== Felis catus PGK1, Phosphoglycerate kinase [A0A2I2UJH0] ==

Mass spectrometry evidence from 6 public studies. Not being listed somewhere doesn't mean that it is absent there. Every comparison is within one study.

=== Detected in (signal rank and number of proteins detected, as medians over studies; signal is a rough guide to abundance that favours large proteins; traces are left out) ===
brain [#33 of 1300 (1 study)]
renal medulla [#46 of 2400 (1 study)]
renal cortex [#53 of 2600 (1 study)]
heart [#30 of 530 (1 study)]
oocytes [#86 of 3200 (1 study)]
skeletal muscle [#130 of 2100 (1 study)]
blood serum [#340 of 1600 (1 study)]